**mrps-18b (Mitochondrial Ribosomal Protein, Small), Caenorhabditis elegans**

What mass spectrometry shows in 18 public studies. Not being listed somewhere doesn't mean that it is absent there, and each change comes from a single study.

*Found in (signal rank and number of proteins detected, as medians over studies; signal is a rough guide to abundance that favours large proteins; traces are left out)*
• whole animal; no. 1800 of 5000 (3 studies, 1300 to 1900)
• larva; no. 1700 of 3300 (1 study)
• whole organism; no. 1900 of 4100 (6 studies, 1700 to 2700)
• whole body; no. 2100 of 5100 (3 studies, 1800 to 3300)
• dauer larva; no. 1700 of 3100 (1 study)
• gonad; no. 1700 of 2500 (1 study)
• young adult; no. 2700 of 5200 (2 studies, 1700 to 3700)

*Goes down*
• insoluble protein aggregates from Caenorhabditis elegans | day 6 vs day 0, wild type | 1.9-fold (n=3)
• soluble fraction of lysate from non-synchronized hsp-17 deletion Caenorhabditis elegans heated at 37 °C | added Hsp17 vs no added chaperone | 1.9-fold (n=4)